# CEMIP2 Cell migration inducing hyaluronidase 2 in Sus scrofa

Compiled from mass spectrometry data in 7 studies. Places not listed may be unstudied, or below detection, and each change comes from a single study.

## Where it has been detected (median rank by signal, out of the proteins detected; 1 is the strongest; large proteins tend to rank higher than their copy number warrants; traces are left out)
anterior pituitary cells  no. 1600 of 6400 (1 study)
lung  no. 1400 of 4600 (1 study)
lung  no. 1700 of 6100 (1 study)
lung lower lobe  no. 1700 of 3200 (1 study)
lung upper lobe  no. 1900 of 2900 (1 study)
endometrium  no. 2700 of 5100 (1 study)
proximal colon  no. 2400 of 3500 (1 study)
pancreatic ductal organoids  no. 5800 of 8300 (1 study)